3-Hydroxyisovalerylcarnitine

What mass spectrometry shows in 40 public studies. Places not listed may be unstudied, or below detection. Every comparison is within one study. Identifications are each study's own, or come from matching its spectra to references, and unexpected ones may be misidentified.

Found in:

- blood plasma (Homo sapiens)  7 studies
- blood serum (Mus musculus)  4 studies
- gastrocnemius muscle (Mus musculus)  3 studies
- skeletal muscle (Bos taurus)  2 studies
- blood serum (Homo sapiens)  2 studies
- right ventricle (Rattus norvegicus)  2 studies
- MDCK cells (Canis lupus familiaris)  1 study
- larva (Danio rerio)  1 study
- liver (Homo sapiens)  1 study
- fibroblasts (Homo sapiens)  1 study
- urine (Homo sapiens)  1 study
- fallopian tube epithelial cells (Homo sapiens)  1 study
- ovarian cancer cells (Homo sapiens)  1 study
- cerebrospinal fluid (Homo sapiens)  1 study
- IMR-90 cells (Homo sapiens)  1 study
- brain (Mus musculus)  1 study
- hindbrain (Mus musculus)  1 study
- lung (Mus musculus)  1 study
- skeletal muscle (Mus musculus)  1 study
- soft tissue sarcoma (Mus musculus)  1 study
- cecum (Mus musculus)  1 study
- bone marrow-derived macrophages (Mus musculus)  1 study
- cultured kidney cells (Mus musculus)  1 study
- heart (Mus musculus)  1 study
- colon mucosa (Mus musculus)  1 study
- stomach contents (Mus musculus)  1 study
- proximal small intestine contents (Mus musculus)  1 study
- mid small intestine contents (Mus musculus)  1 study
- distal small intestine contents (Mus musculus)  1 study
- cecal contents (Mus musculus)  1 study
- colon contents (Mus musculus)  1 study
- feces (Mus musculus)  1 study
- feces (Mus musculus with Limosilactobacillus reuteri)  1 study
- fruit (Phoenix dactylifera)  1 study
- blood plasma (Rattus norvegicus)  1 study
- feces (microbial community with Homo sapiens)  1 study

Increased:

- blood plasma of adult patients hospitalized with suspected infection and control participants; melioidosis vs Escherichia coli infection: 1.5× (n=22)
- bone marrow-derived macrophages from mice, cultured with L929-conditioned medium; JX06 vs no JX06, both LPS-primed and ATP-stimulated: 1.6× (n=4)
- gastrocnemius muscle of 4-month-old male FoxO1,3,4flox/flox mice; 11-day hindlimb immobilization vs control: 1.5× (n=4)
- gastrocnemius muscle of 4-month-old male muscle-specific FoxO1,3,4 triple-knockout mice; 11-day hindlimb immobilization vs control, in FoxO1,3,4 triple-knockout mice: 1.6× (n=4)
- cooked pectoralis profundus muscle of Black Angus cattle; pasture-finished vs grain-finished: 1.5× (n=18)

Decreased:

- bone marrow-derived macrophages from mice, cultured with L929-conditioned medium; LPS priming and ATP stimulation vs untreated: 2.2× (n=4)
- luminal contents of the cecum of C57BL/6 mice; amoxicillin vs vehicle: 4.7× (n=6)
- luminal contents of the colon of C57BL/6 mice; amoxicillin vs vehicle: 7.5× (n=5)
- stool of people with primary Clostridioides difficile infection; week 4 vs week 1 after diagnosis: 2.5× (n=36)
- gastrocnemius muscle of 4-month-old male muscle-specific FoxO1,3,4 triple-knockout mice vs gastrocnemius muscle of 4-month-old male FoxO1,3,4flox/flox mice; FoxO1,3,4 muscle knockout vs FoxO1,3,4flox/flox, both not immobilized: 1.5× (n=4)